**mliC, Membrane-bound lysozyme inhibitor of C-type lysozyme, Pseudomonas aeruginosa [Q9I574]**

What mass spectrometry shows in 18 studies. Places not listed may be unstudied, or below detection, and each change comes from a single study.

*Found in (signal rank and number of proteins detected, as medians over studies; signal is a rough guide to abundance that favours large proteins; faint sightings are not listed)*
cultured cells (Pseudomonas aeruginosa with Pseudomonas phage WCHPA-P1): rank 620 of 3400 (1 study)
intracellular in epithelial cells (Pseudomonas aeruginosa with Homo sapiens): rank 730 of 4200 (1 study)
cultured cells: rank 540 of 2200 (13 studies, middle half 400 to 620)
cultured cells (Pseudomonas aeruginosa with Pseudomonas phage phiKZ): rank 870 of 3000 (2 studies, 750 to 990)

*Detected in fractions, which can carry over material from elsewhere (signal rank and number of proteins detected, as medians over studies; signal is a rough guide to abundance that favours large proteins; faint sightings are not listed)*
cultured cells, outer membrane: rank 36 of 490 (1 study)
cultured cells, membranes: rank 120 of 430 (1 study)
cultured cells, extracellular vesicles: rank 330 of 1200 (1 study)

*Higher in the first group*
Pseudomonas aeruginosa clinical isolate LESB58 grown in cation-adjusted Mueller-Hinton broth | carbenicillin (4 h) vs untreated 4 h control | 2.6-fold (n=4)

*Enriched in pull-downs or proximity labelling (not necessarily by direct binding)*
probe-labelled, biotin-enriched proteins from Pseudomonas aeruginosa PAO1 cells | heme probe IW02 vs DMSO | quantified only in probe IW02 (n=4)